Bacteroides thetaiotaomicron Putative patatin-like protein (BT_1049)

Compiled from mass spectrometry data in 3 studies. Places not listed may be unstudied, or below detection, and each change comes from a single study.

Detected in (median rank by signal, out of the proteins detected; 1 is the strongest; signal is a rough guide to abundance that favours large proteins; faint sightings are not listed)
- cultured cells; #1300 of 2200 (1 study)

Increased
- egg-white protein vs glucose as sole carbon source [Bacteroides thetaiotaomicron VPI-5482 cultures in minimal medium]: quantified only in Egg white (n=3)
- mucin vs glucose as sole carbon source [Bacteroides thetaiotaomicron VPI-5482 cultures in minimal medium]: quantified only in Mucin (n=3)
- egg-white protein vs yeast protein as sole carbon source [Bacteroides thetaiotaomicron VPI-5482 cultures in minimal medium]: quantified only in Egg white (n=4)
- rokA deletion in ppGpp0 background vs ppGpp0 alone [whole cells of Bacteroides thetaiotaomicron VPI-5482]: 1.9-fold (n=6)

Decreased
- glucose-6-phosphate dehydrogenase (BT1221) deletion vs wild type [outer membrane vesicles from cultures of Bacteroides thetaiotaomicron VPI-5482]: 4.4-fold (n=5)
- BT1221 (G6PDH) deletion vs wild type [whole cells of Bacteroides thetaiotaomicron VPI-5482]: quantified only in wild type (n=6)